== H(+)/Cl(-) exchange transporter 7 (Clcn7), Mus musculus ==

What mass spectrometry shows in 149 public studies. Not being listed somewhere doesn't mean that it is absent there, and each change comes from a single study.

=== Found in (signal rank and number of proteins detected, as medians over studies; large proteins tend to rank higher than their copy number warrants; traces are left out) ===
osteoclasts; rank 970 of 3400 (1 study)
lymph node fibroblastic reticular cells; rank 930 of 2800 (1 study)
visceral adipose tissue; rank 1700 of 8700 (1 study)
cultured microglia; rank 1600 of 7000 (1 study)
bone marrow-derived macrophages; rank 1600 of 6100 (9 studies, middle half 1500 to 1700)
subcutaneous adipose tissue; rank 2000 of 8700 (1 study)
liver-recruited macrophages; rank 1600 of 4600 (1 study)
bone marrow-derived macrophages (Mus musculus with Mycobacterium avium); rank 1100 of 2100 (1 study)
splenic red pulp macrophages; rank 2000 of 6400 (1 study)
macrophages; rank 1900 of 5500 (2 studies, 1400 to 2300)
bone marrow-derived dendritic cells (Mus musculus with Murine coronavirus); rank 1400 of 2600 (1 study)
fibroblasts; rank 2400 of 7900 (1 study)
IMG microglial cells; rank 2500 of 7700 (2 studies, 2300 to 2700)
Hoxb8-derived macrophages; rank 1900 of 4300 (1 study)
BV-2 cells; rank 2700 of 8100 (1 study)
pancreatic cancer cells; rank 2600 of 7100 (1 study)
spinal cord macrophages; rank 2900 of 8400 (1 study)
GT1-7 cells; rank 1900 of 3700 (1 study)
pulmonary artery smooth muscle cells; rank 1500 of 2200 (1 study)
bone marrow-derived dendritic cells; rank 1700 of 2900 (2 studies, 1300 to 2100)
immortalized bone marrow-derived macrophages; rank 2600 of 6300 (1 study)
reticulocytes; rank 1700 of 2700 (1 study)
thoracic aorta; rank 3100 of 7900 (1 study)
gonadal white adipocytes; rank 3100 of 7600 (1 study)
alveolar macrophages; rank 2300 of 4000 (1 study)
MIN6 cells; rank 3300 of 8300 (1 study)
NSC-34 cells; rank 2900 of 6300 (1 study)
microglia; rank 3100 of 7000 (5 studies, 800 to 3300)
kidney; rank 3200 of 7700 (6 studies, 450 to 5200)
thalamus; rank 3500 of 8800 (1 study)
bone marrow inflammatory monocytes; rank 3100 of 6700 (1 study)
podocytes; rank 3300 of 7400 (1 study)
peritoneal macrophages; rank 3200 of 6800 (1 study)
N9 microglia; rank 3100 of 6300 (1 study)
B16 cells; rank 2900 of 5600 (1 study)
primary neurons; rank 3800 of 9200 (1 study)
late 2-cell embryo; rank 2900 of 5200 (2 studies, 2900 to 3000)
naive CD4+ T cells; rank 2700 of 4500 (1 study)
mIMCD3 cells; rank 3100 of 5400 (1 study)
cortical astrocytes; rank 3400 of 6500 (1 study)
E0771 cells; rank 3300 of 6000 (1 study)
NIH-3T3 cells; rank 3500 of 6800 (1 study)
embryonic fibroblasts; rank 3500 of 6800 (7 studies, 2700 to 5300)
RAW264.7 cells; rank 3200 of 5700 (2 studies, 3200 to 3300)
cancer-associated fibroblasts; rank 3200 of 5500 (1 study)
MII oocytes; rank 3100 of 5200 (2 studies, 3100 to 3200)
liver sinusoidal endothelial cells; rank 3500 of 6500 (1 study)
sperm; rank 2800 of 4200 (1 study)
retina; rank 3600 of 6700 (2 studies, 3200 to 4000)
forebrain; rank 3800 of 7600 (1 study)
cardiomyocytes; rank 3300 of 5800 (2 studies, 3000 to 3700)
femur; rank 3500 of 6200 (1 study)
late 1-cell embryo; rank 3200 of 5200 (2 studies, 3200 to 3300)
mast cells; rank 3600 of 6600 (1 study)
Hepa 1-6 cells; rank 4000 of 7800 (1 study)
brain endothelial cells; rank 3400 of 5500 (1 study)
oocytes; rank 3200 of 4800 (2 studies, 2500 to 3900)
testis; rank 4000 of 7800 (4 studies, 3400 to 6700)
liver; rank 4100 of 7800 (9 studies, middle half 3700 to 4800)
glomerulus; rank 3700 of 6300 (1 study)
skin fibroblasts; rank 3500 of 5400 (1 study)
diaphragm; rank 3700 of 6100 (1 study)
hepatoma cells; rank 4500 of 8600 (1 study)
heart; rank 3700 of 5900 (6 studies, 1800 to 5000)
spinal cord stem cell cultures; rank 3400 of 4900 (1 study)
lung tumor; rank 3600 of 5500 (1 study)
kidney tubules; rank 3600 of 5600 (1 study)
epididymal white adipose tissue; rank 4000 of 6700 (2 studies, 3700 to 4400)
heart left ventricle; rank 3500 of 5000 (1 study)
stomach; rank 4400 of 7700 (1 study)
BMA3.1A7 cells; rank 3700 of 5500 (1 study)
glomeruli; rank 5000 of 9700 (1 study)
cerebellum; rank 3900 of 6000 (2 studies, 3800 to 4000)
dorsal root ganglion; rank 4800 of 8800 (2 studies, 4600 to 5000)
hippocampus; rank 4200 of 6600 (3 studies, 2800 to 5400)
pancreas; rank 4500 of 7400 (2 studies, 4400 to 4500)
cortical neurons; rank 4600 of 7700 (2 studies, 4300 to 4800)
pelvis; rank 4100 of 6100 (1 study)
MH22a cells; rank 4200 of 6300 (1 study)
kidney glomerulus; rank 4900 of 8800 (1 study)
lung; rank 4700 of 7900 (5 studies, 3900 to 6200)
colon; rank 5100 of 8800 (1 study)
muscle stem cells; rank 4500 of 6900 (1 study)
spleen; rank 5000 of 8300 (5 studies, 4400 to 5200)
brain; rank 4800 of 7500 (7 studies, 4100 to 6400)
CD8+ T cells; rank 4800 of 7400 (4 studies, 4300 to 5100)
adipose tissue; rank 4500 of 6500 (1 study)
cerebral cortex; rank 4700 of 7100 (4 studies, 4300 to 4900)
spermatocytes; rank 4700 of 7000 (1 study)
ML-1 cells; rank 4800 of 7000 (1 study)

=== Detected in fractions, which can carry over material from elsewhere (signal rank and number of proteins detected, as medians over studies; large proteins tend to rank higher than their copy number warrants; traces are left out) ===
RAW264.7 cells, phagosomes; rank 310 of 2800 (1 study)
bone marrow-derived macrophages, phagosomes; rank 310 of 2100 (1 study)
GT1-7 cells, light organelle pellet; rank 730 of 3500 (1 study)
E0771 LM2 cells, plasma membrane; rank 960 of 3300 (1 study)
bone marrow, membranes; rank 2500 of 8500 (1 study)

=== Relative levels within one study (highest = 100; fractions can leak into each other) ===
cultured microglia 100, BV-2 cells 37, microglia 22

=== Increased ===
MYCi361 vs untreated, both activated [primary B cells from mouse lymph nodes]: 1.5-fold (n=3)
Compound 27 Elovl1 inhibitor (7 days) vs vehicle [membrane fraction of bone marrow cells from INR leukemic mice co-cultured with bone marrow endothelial cells]: 2.2-fold (n=3)
lysolecithin lesion at 7 dpi vs no injection [corpus callosum of mice]: 1.8-fold (n=4)
lysolecithin lesion at 14 dpi vs no injection [corpus callosum of mice]: 1.9-fold (n=5)
CYLD-deficient vs wild-type, day 3 of reprogramming [mouse embryonic fibroblasts and early iPSC colonies during reprogramming with Yamanaka factors]: 2.3-fold (n=3)
LB100 vs control shRNA without drug, both after 3 h telomere uncapping at 37 °C [TRF2ts Trf2-/-;p53-/- mouse embryonic fibroblasts]: 2-fold (n=3)
LPS (100 ng/ml, 24 h) vs untrained [macrophages differentiated in culture from mouse Hoxb8 progenitors with M-CSF]: 1.7-fold (n=4)
poly(I:C) (10 µg/ml, 24 h) vs untrained [macrophages differentiated in culture from mouse Hoxb8 progenitors with M-CSF]: 1.9-fold (n=4)
IgE and IL-4 vs untreated [cultured primary mouse mast cells]: 1.6-fold (n=4)
osmotic stress (sucrose 450 mosm/L, 24 h) vs control medium, both Bpgm knockdown [mouse embryonic fibroblast (MEF) cells]: 1.9-fold (n=5)
Cln3Δex7/8 homozygous vs control, at 3 months of age [acutely isolated (CD11b MACS) microglia from mice]: 1.5-fold (n=5)
beta-cell Vps41 knockout vs floxed control [pancreatic islets of female mice]: 2.7-fold (n=3)
zygotene vs leptotene spermatocytes [sorted male germ cells from mouse testis]: 1.6-fold (n=3)

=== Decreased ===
activated vs naive [primary B cells from mouse lymph nodes]: 3.1-fold (n=3)
LPS and IL-4 (24 h) vs naive [CD19+ B cells sorted from lymph nodes of adult C57BL/6 mice]: 1.9-fold (n=3)
anti-CD40 (40 h) vs naive [B cells purified from lymph nodes of adult C57BL/6 mice]: 1.5-fold (n=3)
anti-CD40 + IL-4 (40 h) vs naive [B cells purified from lymph nodes of adult C57BL/6 mice]: 1.8-fold (n=3)
anti-IgM (40 h) vs naive [B cells purified from lymph nodes of adult C57BL/6 mice]: 3.8-fold (n=3)
anti-IgM + anti-CD40 (40 h) vs naive [B cells purified from lymph nodes of adult C57BL/6 mice]: 4.3-fold (n=3); this study has 2 more such comparisons
transfected Kdo2-lipid A (1 ng/mL, 24 h) vs untreated [immortalized bone-marrow-derived macrophages from mice]: quantified only in Untreated (n=3)
high-fat diet vs normal chow diet [liver of mice]: 1.6-fold (n=8)
low arginine vs normal arginine medium, both with DMSO [mouse MBEC4 brain microvascular endothelial cells]: 1.6-fold (n=3)
low arginine vs normal arginine medium, both with GCN2iB [mouse MBEC4 brain microvascular endothelial cells]: 1.6-fold (n=3)

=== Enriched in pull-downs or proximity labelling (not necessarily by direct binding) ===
LysoTag lysosome IP vs mock IP, wild-type VPS35 [anti-HA pull-downs from immortalized mouse embryonic fibroblasts]: 30-fold (n=6)
LysoTag lysosome IP vs mock IP, VPS35 D620N [anti-HA pull-downs from immortalized mouse embryonic fibroblasts]: 34-fold (n=6)
LysoTag lysosome IP vs mock IP [anti-HA pull-downs from homozygous VPS35 D620N knock-in mouse embryonic fibroblasts]: 16-fold (n=6)
TMEM192-3xHA Lyso-IP vs TMEM192-2xFlag control IP [lysosomal immunoprecipitates from doxycycline-inducible Cas9 mouse embryonic fibroblasts expressing TMEM192 tags]: 4-fold (n=4)
LysoTag (L+) lysosome IP vs control (L-) IP [lysosome immunoprecipitates from liver of adult mice]: 55-fold (n=3)
TMEM192-3xHA anti-HA LysoIP vs untagged background, cells without human APOE [anti-HA lysosome immunoprecipitates from mouse Neuro-2a neuroblastoma cells]: 65-fold (n=3)
TMEM192-3xHA anti-HA LysoIP vs untagged background, cells expressing human APOE3 [anti-HA lysosome immunoprecipitates from mouse Neuro-2a neuroblastoma cells]: 53-fold (n=3)
TMEM192-3xHA anti-HA LysoIP vs untagged background, cells expressing human APOE4 [anti-HA lysosome immunoprecipitates from mouse Neuro-2a neuroblastoma cells]: 52-fold (n=3)

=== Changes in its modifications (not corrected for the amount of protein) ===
S9 phosphorylation (O70496): Dp1Tyb (three Dyrk1a copies) vs Dp1Tyb with Dyrk1a reduced to two copies [embryonic hearts of E13.5 mice]: 1.5-fold higher (n=5)